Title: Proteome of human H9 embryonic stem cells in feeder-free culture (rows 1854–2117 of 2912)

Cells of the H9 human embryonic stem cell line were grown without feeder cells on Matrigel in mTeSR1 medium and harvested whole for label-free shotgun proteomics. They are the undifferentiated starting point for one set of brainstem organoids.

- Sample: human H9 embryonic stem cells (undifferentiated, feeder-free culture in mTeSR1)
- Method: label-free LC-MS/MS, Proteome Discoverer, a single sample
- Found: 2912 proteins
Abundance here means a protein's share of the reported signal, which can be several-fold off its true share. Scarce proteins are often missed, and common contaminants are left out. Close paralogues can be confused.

Rank	Gene	Protein name	Share (ppm)
1854	GPS1	COP9 signalosome complex subunit 1	17
1855	GATC	Glutamyl-tRNA(Gln) amidotransferase subunit C, mitochondrial	17
1856	PIPOX	Peroxisomal sarcosine oxidase	17
1857	NDUFB9	NADH dehydrogenase [ubiquinone] 1 beta subcomplex subunit 9	17
1858	EIF1B	Eukaryotic translation initiation factor 1b	16
1859	PNPLA6	Patatin-like phospholipase domain-containing protein 6	16
1860	KRR1	KRR1 small subunit processome component homolog	16
1861	DNAJC11	DnaJ homolog subfamily C member 11	16
1862	ACO1	Cytoplasmic aconitate hydratase	16
1863	HEATR1	HEAT repeat-containing protein 1	16
1864	IDH3B	Isocitrate dehydrogenase [NAD] subunit beta, mitochondrial	16
1865	ATP6V0D1	V-type proton ATPase subunit d 1	16
1866	TUBB6	Tubulin beta-6 chain	16
1867	PPIG	Peptidyl-prolyl cis-trans isomerase G	16
1868	ADSL	Adenylosuccinate lyase	16
1869	KIF11	Kinesin-like protein KIF11	16
1870	NEK9	Serine/threonine-protein kinase Nek9	16
1871	NAGA	Alpha-N-acetylgalactosaminidase	16
1872	NOP9	Nucleolar protein 9	16
1873	GCSH	Glycine cleavage system H protein, mitochondrial	16
1874	UBXN1	UBX domain-containing protein 1	16
1875	NCBP2	Nuclear cap-binding protein subunit 2	16
1876	LRBA	Lipopolysaccharide-responsive and beige-like anchor protein	16
1877	AUP1	Lipid droplet-regulating VLDL assembly factor AUP1	16
1878	REM2	GTP-binding protein REM 2	16
1879	GTF3C5	General transcription factor 3C polypeptide 5	16
1880	MRPL58	Large ribosomal subunit protein mL62	16
1881	RPRD2	Regulation of nuclear pre-mRNA domain-containing protein 2	16
1882	MYCBP	c-Myc-binding protein	16
1883	SDCBP	Syntenin-1	16
1884	RANBP3	Ran-binding protein 3	16
1885	GNAS	Guanine nucleotide-binding protein G(s) subunit alpha isoforms XLas	16
1886	LIMA1	LIM domain and actin-binding protein 1	16
1887	UBXN7	UBX domain-containing protein 7	16
1888	CHID1	Chitinase domain-containing protein 1	16
1889	MRPS26	Small ribosomal subunit protein mS26	16
1890	ZC3HAV1	Zinc finger CCCH-type antiviral protein 1	16
1891	RCC1L	RCC1-like G exchanging factor-like protein	16
1892	PPP1R10	Serine/threonine-protein phosphatase 1 regulatory subunit 10	16
1893	DPP3	Dipeptidyl peptidase 3	16
1894	AIMP2	Aminoacyl tRNA synthase complex-interacting multifunctional protein 2	16
1895	METAP2	Methionine aminopeptidase 2	16
1896	CLN6	Ceroid-lipofuscinosis neuronal protein 6	16
1897	CACNA2D1	Voltage-dependent calcium channel subunit alpha-2/delta-1	16
1898	ABI1	Abl interactor 1	16
1899	PSPH	Phosphoserine phosphatase	16
1900	MMP14	Matrix metalloproteinase-14	16
1901	MAPK3	Mitogen-activated protein kinase 3	16
1902	ALG1	Chitobiosyldiphosphodolichol beta-mannosyltransferase	16
1903	FGFBP3	Fibroblast growth factor-binding protein 3	16
1904	PHF3	PHD finger protein 3	16
1905	SPIN1	Spindlin-1	16
1906	SLC39A10	Zinc transporter ZIP10	16
1907	RBMXL1	RNA binding motif protein, X-linked-like-1	15
1908	PSMD12	26S proteasome non-ATPase regulatory subunit 12	15
1909	XPO5	Exportin-5	15
1910	PYGB	Glycogen phosphorylase, brain form	15
1911	LARP4	La-related protein 4	15
1912	EMG1	Ribosomal RNA small subunit methyltransferase NEP1	15
1913	CWC27	Spliceosome-associated protein CWC27 homolog	15
1914	SGPL1	Sphingosine-1-phosphate lyase 1	15
1915	BDH2	Dehydrogenase/reductase SDR family member 6	15
1916	TBL2	Transducin beta-like protein 2	15
1917	LIG1	DNA ligase 1	15
1918	HSPA14	Heat shock 70 kDa protein 14	15
1919	TXLNG	Gamma-taxilin	15
1920	ABCF2	ATP-binding cassette sub-family F member 2	15
1921	DDX10	Probable ATP-dependent RNA helicase DDX10	15
1922	ESD	S-formylglutathione hydrolase	15
1923	TBCB	Tubulin-folding cofactor B	15
1924	ETHE1	Persulfide dioxygenase ETHE1, mitochondrial	15
1925	LSM2	U6 snRNA-associated Sm-like protein LSm2	15
1926	PARN	Poly(A)-specific ribonuclease PARN	15
1927	SCAF4	SR-related and CTD-associated factor 4	15
1928	TXNDC15	Thioredoxin domain-containing protein 15	15
1929	ACBD3	Golgi resident protein GCP60	15
1930	VPS29	Vacuolar protein sorting-associated protein 29	15
1931	POFUT1	GDP-fucose protein O-fucosyltransferase 1	15
1932	GNA13	Guanine nucleotide-binding protein subunit alpha-13	15
1933	RDH13	Retinol dehydrogenase 13	15
1934	NAGLU	Alpha-N-acetylglucosaminidase	15
1935	MTAP	S-methyl-5'-thioadenosine phosphorylase	15
1936	EXOSC8	Exosome complex component RRP43	15
1937	CAPN1	Calpain-1 catalytic subunit	15
1938	MRPS6	Small ribosomal subunit protein bS6m	15
1939	PARD6B	Partitioning defective 6 homolog beta	15
1940	DIMT1	Dimethyladenosine transferase	15
1941	BOLA2	BolA-like protein 2	15
1942	NDUFA10	NADH dehydrogenase [ubiquinone] 1 alpha subcomplex subunit 10, mitochondrial	15
1943	CLUH	Clustered mitochondria protein homolog	15
1944	EEA1	Early endosome antigen 1	15
1945	DYNLRB1	Dynein light chain roadblock-type 1	15
1946	PHC1	Polyhomeotic-like protein 1	15
1947	PBDC1	Protein PBDC1	15
1948	CDCA8	Borealin	15
1949	EIF2AK2	Interferon-induced, double-stranded RNA-activated protein kinase	15
1950	AP1M1	AP-1 complex subunit mu-1	15
1951	CHMP2A	Charged multivesicular body protein 2a	15
1952	ARL3	ADP-ribosylation factor-like protein 3	14
1953	PTGES3	Prostaglandin E synthase 3	14
1954	CCDC6	Coiled-coil domain-containing protein 6	14
1955	ARL8B	ADP-ribosylation factor-like protein 8B	14
1956	CDK5RAP3	CDK5 regulatory subunit-associated protein 3	14
1957	NAA50	N-alpha-acetyltransferase 50	14
1958	L1CAM	Neural cell adhesion molecule L1	14
1959	RAP2B	Ras-related protein Rap-2b	14
1960	PINX1	PIN2/TERF1-interacting telomerase inhibitor 1	14
1961	CTNNBL1	Beta-catenin-like protein 1	14
1962	INTS3	Integrator complex subunit 3	14
1963	CKS1B	Cyclin-dependent kinases regulatory subunit 1	14
1964	RBM19	Probable RNA-binding protein 19	14
1965	NIF3L1	NIF3-like protein 1	14
1966	RBM12B	RNA-binding protein 12B	14
1967	HLA-C	HLA class I histocompatibility antigen, C alpha chain	14
1968	NAT14	Probable N-acetyltransferase 14	14
1969	PTPN13	Tyrosine-protein phosphatase non-receptor type 13	14
1970	VPS4B	Vacuolar protein sorting-associated protein 4B	14
1971	TMED4	Transmembrane emp24 domain-containing protein 4	14
1972	UFM1	Ubiquitin-fold modifier 1	14
1973	UBR4	E3 ubiquitin-protein ligase UBR4	14
1974	DNAJB1	DnaJ homolog subfamily B member 1	14
1975	HMG20A	High mobility group protein 20A	14
1976	ACP2	Lysosomal acid phosphatase	14
1977	MTX1	Metaxin-1	14
1978	NUCB2	Nucleobindin-2	13
1979	HTATSF1	17S U2 SnRNP complex component HTATSF1	13
1980	THOC3	THO complex subunit 3	13
1981	CTCF	Transcriptional repressor CTCF	13
1982	TST	Thiosulfate sulfurtransferase	13
1983	SMARCC2	SWI/SNF complex subunit SMARCC2	13
1984	WDR74	WD repeat-containing protein 74	13
1985	CDCA5	Sororin	13
1986	AP1M2	AP-1 complex subunit mu-2	13
1987	GNL3L	Guanine nucleotide-binding protein-like 3-like protein	13
1988	SLX9	Ribosome biogenesis protein SLX9 homolog	13
1989	RSRC2	Arginine/serine-rich coiled-coil protein 2	13
1990	SUZ12	Polycomb protein SUZ12	13
1991	CPS1	Carbamoyl-phosphate synthase [ammonia], mitochondrial	13
1992	GRIPAP1	GRIP1-associated protein 1	13
1993	MINPP1	Multiple inositol polyphosphate phosphatase 1	13
1994	CMSS1	Protein CMSS1	13
1995	MESD	LRP chaperone MESD	13
1996	UBE2V2	Ubiquitin-conjugating enzyme E2 variant 2	13
1997	TBRG4	FAST kinase domain-containing protein 4	13
1998	PTGES2	Prostaglandin E synthase 2	13
1999	NPC2	NPC intracellular cholesterol transporter 2	13
2000	COPS6	COP9 signalosome complex subunit 6	13
2001	ERLIN1	Erlin-1	13
2002	DIDO1	Death-inducer obliterator 1	13
2003	RNH1	Ribonuclease inhibitor	13
2004	FDPS	Farnesyl pyrophosphate synthase	13
2005	SNX5	Sorting nexin-5	13
2006	BYSL	Bystin	13
2007	LYN	Tyrosine-protein kinase Lyn	13
2008	IPO4	Importin-4	13
2009	RBM15B	Putative RNA-binding protein 15B	13
2010	NEFM	Neurofilament medium polypeptide	13
2011	BCKDK	Branched-chain alpha-ketoacid dehydrogenase kinase	13
2012	CIT	Citron Rho-interacting kinase	13
2013	STXBP3	Syntaxin-binding protein 3	13
2014	ARPC1B	Actin-related protein 2/3 complex subunit 1B	12
2015	VWA8	von Willebrand factor A domain-containing protein 8	12
2016	ADGRL2	Adhesion G protein-coupled receptor L2	12
2017	P3H3	Prolyl 3-hydroxylase 3	12
2018	PRPF38A	Pre-mRNA-splicing factor 38A	12
2019	POLR2H	DNA-directed RNA polymerases I, II, and III subunit RPABC3	12
2020	DDRGK1	DDRGK domain-containing protein 1	12
2021	LUC7L	Putative RNA-binding protein Luc7-like 1	12
2022	NIPBL	Nipped-B-like protein	12
2023	STOM	Stomatin	12
2024	PRORP	Mitochondrial ribonuclease P catalytic subunit	12
2025	MAD2L2	Mitotic spindle assembly checkpoint protein MAD2B	12
2026	MYO18A	Unconventional myosin-XVIIIa	12
2027	AGPAT1	1-acyl-sn-glycerol-3-phosphate acyltransferase alpha	12
2028	VMA22	Vacuolar ATPase assembly protein VMA22	12
2029	CSTB	Cystatin-B	12
2030	PDCD6	Programmed cell death protein 6	12
2031	ATP13A1	Endoplasmic reticulum transmembrane helix translocase	12
2032	TXLNA	Alpha-taxilin	12
2033	UBE2S	Ubiquitin-conjugating enzyme E2 S	12
2034	CHLSN	Protein cholesin	12
2035	POLD1	DNA polymerase delta catalytic subunit	12
2036	XAB2	Pre-mRNA-splicing factor SYF1	12
2037	CYBA	Cytochrome b-245 light chain	12
2038	MOV10	Helicase MOV-10	12
2039	C1orf122	Uncharacterized protein C1orf122	12
2040	MYH7	Myosin-7	12
2041	ABHD12	Lysophosphatidylserine lipase ABHD12	12
2042	PDLIM5	PDZ and LIM domain protein 5	12
2043	RAB5B	Ras-related protein Rab-5B	12
2044	MAP1LC3B2	Microtubule-associated protein 1 light chain 3 beta 2	12
2045	PREB	Guanine nucleotide-exchange factor SEC12	12
2046	RABL3	Rab-like protein 3	12
2047	GIPC1	PDZ domain-containing protein GIPC1	12
2048	GORASP2	Golgi reassembly-stacking protein 2	12
2049	SYNJ2BP	Synaptojanin-2-binding protein	12
2050	TSFM	Elongation factor Ts, mitochondrial	12
2051	PPP2R5D	Serine/threonine-protein phosphatase 2A 56 kDa regulatory subunit delta isoform	12
2052	PDHX	Pyruvate dehydrogenase protein X component, mitochondrial	12
2053	YTHDF3	YTH domain-containing family protein 3	12
2054	SUGP1	SURP and G-patch domain-containing protein 1	12
2055	RNASET2	Ribonuclease T2	12
2056	ARHGDIA	Rho GDP-dissociation inhibitor 1	12
2057	COPS2	COP9 signalosome complex subunit 2	12
2058	LAMTOR2	Ragulator complex protein LAMTOR2	12
2059	NAPA	Alpha-soluble NSF attachment protein	12
2060	LRRC40	Leucine-rich repeat-containing protein 40	12
2061	MRPS17	Small ribosomal subunit protein uS17m	12
2062	NACC1	Nucleus accumbens-associated protein 1	12
2063	FAF2	FAS-associated factor 2	12
2064	ARPP19	cAMP-regulated phosphoprotein 19	12
2065	GPC1	Glypican-1	12
2066	CDK11B	Cyclin-dependent kinase 11B	12
2067	NUP85	Nuclear pore complex protein Nup85	12
2068	PTPN11	Tyrosine-protein phosphatase non-receptor type 11	12
2069	IRGQ	Immunity-related GTPase family Q protein	11
2070	NAPG	Gamma-soluble NSF attachment protein	11
2071	AP1G1	AP-1 complex subunit gamma-1	11
2072	ABT1	Activator of basal transcription 1	11
2073	EFHD2	EF-hand domain-containing protein D2	11
2074	TXN	Thioredoxin	11
2075	ARPC1A	Actin-related protein 2/3 complex subunit 1A	11
2076	PPA2	Inorganic pyrophosphatase 2, mitochondrial	11
2077	PWP2	Periodic tryptophan protein 2 homolog	11
2078	RBM6	RNA-binding protein 6	11
2079	COPG2	Coatomer subunit gamma-2	11
2080	AKAP8L	A-kinase anchor protein 8-like	11
2081	PCDH1	Protocadherin-1	11
2082	ABCD3	ATP-binding cassette sub-family D member 3	11
2083	FKBP9	Peptidyl-prolyl cis-trans isomerase FKBP9	11
2084	PCYOX1L	Prenylcysteine oxidase 1-like	11
2085	QDPR	Dihydropteridine reductase	11
2086	RRP8	Ribosomal RNA-processing protein 8	11
2087	PRODH	Proline dehydrogenase 1, mitochondrial	11
2088	DERL1	Derlin-1	11
2089	ELAVL3	ELAV-like protein 3	11
2090	CDK9	Cyclin-dependent kinase 9	11
2091	UBE2M	NEDD8-conjugating enzyme Ubc12	11
2092	CARHSP1	Calcium-regulated heat-stable protein 1	11
2093	DHX33	ATP-dependent RNA helicase DHX33	11
2094	SRP68	Signal recognition particle subunit SRP68	11
2095	FLNC	Filamin-C	11
2096	PPP1R12A	Protein phosphatase 1 regulatory subunit 12A	11
2097	MRPL49	Large ribosomal subunit protein mL49	11
2098	TGFBI	Transforming growth factor-beta-induced protein ig-h3	11
2099	NOL11	Nucleolar protein 11	11
2100	MMUT	Methylmalonyl-CoA mutase, mitochondrial	11
2101	SURF4	Surfeit locus protein 4	11
2102	CSNK1A1	Casein kinase I isoform alpha	11
2103	BAZ2A	Bromodomain adjacent to zinc finger domain protein 2A	11
2104	EPHB4	Ephrin type-B receptor 4	11
2105	SAR1A	Small COPII coat GTPase SAR1A	11
2106	SALL3	Sal-like protein 3	11
2107	RNMT	mRNA cap guanine-N(7) methyltransferase	11
2108	TIAL1	Nucleolysin TIAR	11
2109	PPP2R2A	Serine/threonine-protein phosphatase 2A 55 kDa regulatory subunit B alpha isoform	11
2110	PML	Protein PML	11
2111	CHCHD1	Small ribosomal subunit protein mS37	11
2112	RO60	RNA-binding protein RO60	11
2113	DNM1L	Dynamin-1-like protein	10
2114	MBOAT7	Membrane-bound acylglycerophosphatidylinositol O-acyltransferase MBOAT7	10
2115	SRP54	Signal recognition particle subunit SRP54	10
2116	RRM2	Ribonucleoside-diphosphate reductase subunit M2	10
2117	POLE3	DNA polymerase epsilon subunit 3	10